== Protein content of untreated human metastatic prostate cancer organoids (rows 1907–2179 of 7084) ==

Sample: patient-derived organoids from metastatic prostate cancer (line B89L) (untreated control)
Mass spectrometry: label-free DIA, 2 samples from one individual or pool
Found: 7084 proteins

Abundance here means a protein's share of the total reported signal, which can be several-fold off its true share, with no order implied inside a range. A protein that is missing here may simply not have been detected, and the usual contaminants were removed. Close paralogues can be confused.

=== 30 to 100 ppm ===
AP2-associated protein kinase 1 (AAK1); ATP-binding cassette sub-family D member 3 (ABCD3); Abl interactor 1 (ABI1); Acyl-CoA dehydrogenase family member 11 (ACAD11); Prostatic acid phosphatase (ACP3); Alpha-centractin (ACTR1A); 1-acyl-sn-glycerol-3-phosphate acyltransferase gamma (AGPAT3); Agrin (AGRN); RAC-alpha serine/threonine-protein kinase (AKT1); Delta-aminolevulinic acid dehydratase (ALAD); Aldehyde dehydrogenase family 16 member A1 (ALDH16A1); Dolichyl-phosphate beta-glucosyltransferase (ALG5); Dolichyl pyrophosphate Man9GlcNAc2 alpha-1,3-glucosyltransferase (ALG6); Rabankyrin-5 (ANKFY1); Ankyrin repeat and MYND domain-containing protein 2 (ANKMY2); MICOS complex subunit MIC26 (APOO); ATPase family AAA domain-containing protein 3B (ATAD3B/ATAD3A); Atlastin-1 (ATL1); ATPase inhibitor, mitochondrial (ATP5IF1); Ataxin-2-like protein (ATXN2L); Beta-1,4-galactosyltransferase 1 (B4GALT1); BPTF-associated chromatin complex component 1 (BACC1); Large proline-rich protein BAG6 (BAG6); BAR/IMD domain-containing adapter protein 2 (BAIAP2); BAR/IMD domain-containing adapter protein 2-like 1 (BAIAP2L1).
Branched-chain alpha-ketoacid dehydrogenase kinase (BCKDK); Mitochondrial chaperone BCS1 (BCS1L); BET1 homolog (BET1); Ribosome biogenesis protein BMS1 homolog (BMS1); Serine hydrolase BPHL (BPHL); Ribosome biogenesis protein BRX1 homolog (BRIX1); Splicing factor Cactin (CACTIN); 3-oxoacyl-[acyl-carrier-protein] reductase (CBR4); Chromobox protein homolog 1 (CBX1); Cyclin-K (CCNK); Membrane cofactor protein (CD46); CD81 antigen (CD81); Cyclin-dependent kinase 6 (CDK6); Protein CDV3 homolog (CDV3); Chromosome alignment-maintaining phosphoprotein 1 (CHAMP1); Charged multivesicular body protein 2a (CHMP2A); Chloride channel CLIC-like protein 1 (CLCC1); Conserved oligomeric Golgi complex subunit 4 (COG4); Conserved oligomeric Golgi complex subunit 6 (COG6); Coatomer subunit gamma-2 (COPG2); 2-methoxy-6-polyprenyl-1,4-benzoquinol methylase, mitochondrial (COQ5); Ubiquinone biosynthesis protein COQ9, mitochondrial (COQ9); Cold shock domain-containing protein E1 (CSDE1); Casein kinase I isoform alpha (CSNK1A1); Casein kinase II subunit beta (CSNK2B).
Cleavage stimulation factor subunit 1 (CSTF1); RNA polymerase-associated protein CTR9 homolog (CTR9); Cullin-5 (CUL5); Transmembrane ascorbate-dependent reductase CYB561 (CYB561); NADH-cytochrome b5 reductase 2 (CYB5R2); Aspartate--tRNA ligase, mitochondrial (DARS2); ATP-dependent RNA helicase DHX30 (DHX30); Disco-interacting protein 2 homolog B (DIP2B); Disks large homolog 3 (DLG3); Desmocollin-2 (DSC2); Ethylmalonyl-CoA decarboxylase (ECHDC1); EF-hand domain-containing protein D2 (EFHD2); Eukaryotic translation initiation factor 1b (EIF1B/EIF1); Eukaryotic translation initiation factor 2A (EIF2A); Translation initiation factor eIF2B subunit epsilon (EIF2B5); Eukaryotic translation initiation factor 3 subunit G (EIF3G); Eukaryotic translation initiation factor 3 subunit K (EIF3K); EARP and GARP complex-interacting protein 1 (EIPR1); Elongin-B (ELOB); Elongin-C (ELOC); ER membrane protein complex subunit 1 (EMC1); Epiplakin (EPPK1); Endoplasmic reticulum-Golgi intermediate compartment protein 3 (ERGIC3); Exocyst complex component 1 (EXOC1); Exocyst complex component 2 (EXOC2).
Exocyst complex component 3 (EXOC3); Exocyst complex component 7 (EXOC7); Exocyst complex component 8 (EXOC8); FAS-associated factor 1 (FAF1); Protein FAM114A2 (FAM114A2); Fibronectin (FN1); Formin-binding protein 1-like (FNBP1L); Protein farnesyltransferase/geranylgeranyltransferase type-1 subunit alpha (FNTA); Protein furry homolog-like (FRYL); Plasma alpha-L-fucosidase (FUCA2); Glucose-6-phosphatase 3 (G6PC3); Galactokinase (GALK1); Glycerophosphodiester phosphodiesterase 1 (GDE1); Elongation factor G, mitochondrial (GFM1); Guanine nucleotide-binding protein subunit alpha-11 (GNA11); Protein GPR107 (GPR107); Beta-adrenergic receptor kinase 1 (GRK2); Eukaryotic peptide chain release factor GTP-binding subunit ERF3B (GSPT2); Guanylate cyclase soluble subunit alpha-1 (GUCY1A1); Histone deacetylase 2 (HDAC2); Beta-hexosaminidase subunit alpha (HEXA); Porphobilinogen deaminase (HMBS); Hydroxymethylglutaryl-CoA synthase, cytoplasmic (HMGCS1); Hippocalcin-like protein 1 (HPCAL1); Isopentenyl-diphosphate Delta-isomerase 1 (IDI1).
Intraflagellar transport protein 27 homolog (IFT27); Interferon regulatory factor 6 (IRF6); Integrin alpha-2 (ITGA2); Inositol 1,4,5-trisphosphate-gated calcium channel ITPR3 (ITPR3); Protein jagunal homolog 1 (JAGN1); Sickle tail protein homolog (KIAA1217); Endoribonuclease LACTB2 (LACTB2); LanC-like protein 2 (LANCL2); LIM domain only protein 7 (LMO7); Alpha-2-macroglobulin receptor-associated protein (LRPAP1); U6 snRNA-associated Sm-like protein LSm7 (LSM7); Lipolysis-stimulated lipoprotein receptor (LSR); Microtubule-actin cross-linking factor 1, isoforms 1/2/3/4/5 (MACF1); Dolichyl-diphosphooligosaccharide--protein glycosyltransferase subunit MAGT1 (MAGT1); m-AAA protease-interacting protein 1, mitochondrial (MAIP1); Beta-mannosidase (MANBA); Dual specificity mitogen-activated protein kinase kinase 1 (MAP2K1); Dual specificity mitogen-activated protein kinase kinase 2 (MAP2K2); Microtubule-associated protein RP/EB family member 2 (MAPRE2); Mitochondrial antiviral-signaling protein (MAVS); Mediator of RNA polymerase II transcription subunit 14 (MED14); MOB-like protein phocein (MOB4); MAGUK p55 subfamily member 7 (MPP7); Large ribosomal subunit protein uL11m (MRPL11); Large ribosomal subunit protein bL12m (MRPL12).
Large ribosomal subunit protein uL16m (MRPL16); Large ribosomal subunit protein uL18m (MRPL18); Large ribosomal subunit protein bL28m (MRPL28); Large ribosomal subunit protein uL29m (MRPL47); Large ribosomal subunit protein mL62 (MRPL58); Small ribosomal subunit protein uS10m (MRPS10); Small ribosomal subunit protein uS15m (MRPS15); Large ribosomal subunit protein mL66 (MRPS18A); Small ribosomal subunit protein mS26 (MRPS26); Small ribosomal subunit protein mS35 (MRPS35); Small ribosomal subunit protein uS5m (MRPS5); Small ribosomal subunit protein uS7m (MRPS7); Metaxin-1 (MTX1); Metaxin-2 (MTX2); Myb-binding protein 1A (MYBBP1A); Myeloid differentiation primary response protein MyD88 (MYD88); MYG1 exonuclease (MYG1); N-alpha-acetyltransferase 16, NatA auxiliary subunit (NAA16); N-alpha-acetyltransferase 50 (NAA50); NAD kinase 2, mitochondrial (NADK2); Deaminated glutathione amidase (NIT1); NF-kappa-B-repressing factor (NKRF); Nucleolar protein 6 (NOL6); Nucleolar and coiled-body phosphoprotein 1 (NOLC1); Nuclear protein localization protein 4 homolog (NPLOC4).
Nurim (NRM); Cytosolic 5'-nucleotidase 3A (NT5C3A); Acyl-coenzyme A diphosphatase NUDT19 (NUDT19); Diphosphoinositol polyphosphate phosphohydrolase 2 (NUDT4); Nuclear pore complex protein Nup155 (NUP155); Nuclear pore membrane glycoprotein 210 (NUP210); Nuclear pore complex protein Nup50 (NUP50); Inositol polyphosphate 5-phosphatase OCRL (OCRL); Mitochondrial import inner membrane translocase subunit TIM16 (PAM16); Bifunctional 3'-phosphoadenosine 5'-phosphosulfate synthase 1 (PAPSS1); Protein mono-ADP-ribosyltransferase PARP9 (PARP9); [Pyruvate dehydrogenase (acetyl-transferring)] kinase isozyme 1, mitochondrial (PDK1); [Pyruvate dehydrogenase [acetyl-transferring]]-phosphatase 1, mitochondrial (PDP1); Sister chromatid cohesion protein PDS5 homolog A (PDS5A); PHD finger protein 6 (PHF6); Pleckstrin homology domain-containing family A member 6 (PLEKHA6); Plastin-1 (PLS1); Bifunctional polynucleotide phosphatase/kinase (PNKP); Polymerase delta-interacting protein 3 (POLDIP3); DNA-directed RNA polymerase II subunit RPB1 (POLR2A); DNA-directed RNA polymerases I, II, and III subunit RPABC3 (POLR2H); Phosphopantothenate--cysteine ligase (PPCS); Serine/threonine-protein phosphatase 2A 56 kDa regulatory subunit delta isoform (PPP2R5D); Serine/threonine-protein phosphatase 4 regulatory subunit 2 (PPP4R2); 5'-AMP-activated protein kinase subunit gamma-1 (PRKAG1).
Protein arginine N-methyltransferase 3 (PRMT3); PC4 and SFRS1-interacting protein (PSIP1); Small ribosomal subunit protein mS39 (PTCD3); N-acetyltaurine hydrolase (PTER); Prostaglandin E synthase 2 (PTGES2); Prostaglandin reductase 3 (PTGR3); Inactive tyrosine-protein kinase 7 (PTK7); Protein tyrosine phosphatase type IVA 2 (PTP4A2/PTP4A1); Tyrosine-protein phosphatase non-receptor type 11 (PTPN11); Tyrosine-protein phosphatase non-receptor type 23 (PTPN23); Receptor-type tyrosine-protein phosphatase F (PTPRF); Receptor-type tyrosine-protein phosphatase kappa (PTPRK); Queuine tRNA-ribosyltransferase catalytic subunit 1 (QTRT1); Rab GTPase-activating protein 1 (RABGAP1); Ran GTPase-activating protein 1 (RANGAP1); Rap1 GTPase-GDP dissociation stimulator 1 (RAP1GDS1); Retinoblastoma-binding protein 5 (RBBP5); RNA-binding protein 14 (RBM14); RNA-binding protein 15 (RBM15); RAB11-binding protein RELCH (RELCH); Antiviral innate immune response receptor RIG-I (RIGI); Replication protein A 14 kDa subunit (RPA3); RNA polymerase II-associated protein 3 (RPAP3); Ras-related protein R-Ras2 (RRAS2); RRP12-like protein (RRP12).
Secretory carrier-associated membrane protein 3 (SCAMP3); Retinoid-inducible serine carboxypeptidase (SCPEP1); Secernin-1 (SCRN1); Stromal cell-derived factor 2 (SDF2); 45 kDa calcium-binding protein (SDF4); Succinate dehydrogenase cytochrome b560 subunit, mitochondrial (SDHC); Protein transport protein Sec23A (SEC23A); Protein transport protein Sec24A (SEC24A); Translocation protein SEC63 homolog (SEC63); Nucleoporin SEH1 (SEH1L); Selenide, water dikinase 2 (SEPHS2); Septin-8 (SEPTIN8); Sideroflexin-4 (SFXN4); Small G protein signaling modulator 3 (SGSM3); Sedoheptulokinase (SHPK); Sigma non-opioid intracellular receptor 1 (SIGMAR1); Superkiller complex protein 2 (SKIC2); Electrogenic aspartate/glutamate antiporter SLC25A12, mitochondrial (SLC25A12); Schlafen family member 5 (SLFN5); Mothers against decapentaplegic homolog 3 (SMAD3/SMAD2); SWI/SNF complex subunit SMARCC2 (SMARCC2); SNW domain-containing protein 1 (SNW1); Kunitz-type protease inhibitor 2 (SPINT2); Steroid receptor RNA activator 1 (SRA1); Spermidine synthase (SRM).
Serine racemase (SRR); Serine/arginine-rich splicing factor 11 (SRSF11); Serine/arginine-rich splicing factor 9 (SRSF9); Cohesin subunit SA-2 (STAG2); Signal transducer and activator of transcription 6 (STAT6); Stromal interaction molecule 1 (STIM1); Serine/threonine-protein kinase 3 (STK3); Striatin (STRN); Succinate--CoA ligase [ADP-forming] subunit beta, mitochondrial (SUCLA2); Sulfotransferase 2B1 (SULT2B1); Symplekin (SYMPK); TATA-binding protein-associated factor 2N (TAF15); Threonine--tRNA ligase, mitochondrial (TARS2); TBC1 domain family member 9B (TBC1D9B); Tubulin-specific chaperone D (TBCD); FAST kinase domain-containing protein 4 (TBRG4); Transferrin receptor protein 1 (TFRC); THUMP domain-containing protein 1 (THUMPD1); Mitochondrial import inner membrane translocase subunit Tim9 (TIMM9); Tight junction protein 1 (TJP1); Transmembrane protein 11, mitochondrial (TMEM11); Transmembrane protein 231 (TMEM231); Sigma intracellular receptor 2 (TMEM97); Target of Myb1 membrane trafficking protein (TOM1); TOM1-like protein 2 (TOM1L2).
Mitochondrial import receptor subunit TOM22 homolog (TOMM22); Mitochondrial import receptor subunit TOM34 (TOMM34); TP53-binding protein 1 (TP53BP1); tRNA methyltransferase 10 homolog C (TRMT10C); Tetratricopeptide repeat protein 38 (TTC38); Ubiquitin-conjugating enzyme E2 E1 (UBE2E1/UBE2E2); Ubiquitin-conjugating enzyme E2 H (UBE2H); Ubiquitin-protein ligase E3C (UBE3C); Ubiquitin-like protein 4A (UBL4A); E3 ubiquitin-protein ligase UBR4 (UBR4); Ubiquinol-cytochrome c reductase complex assembly factor 2 (UQCC2); Uroporphyrinogen decarboxylase (UROD); Ubiquitin carboxyl-terminal hydrolase 9Y (USP9Y/USP9X); Vitamin K epoxide reductase complex subunit 1-like protein 1 (VKORC1L1); Intermembrane lipid transfer protein VPS13C (VPS13C); Vacuolar protein-sorting-associated protein 25 (VPS25); Vacuolar protein sorting-associated protein 4B (VPS4B); Vacuolar protein sorting-associated protein 51 homolog (VPS51); WW domain-binding protein 2 (WBP2); ATPase WRNIP1 (WRNIP1); Zinc finger CCCH-type antiviral protein 1 (ZC3HAV1); Centromere/kinetochore protein zw10 homolog (ZW10); Zyxin (ZYX).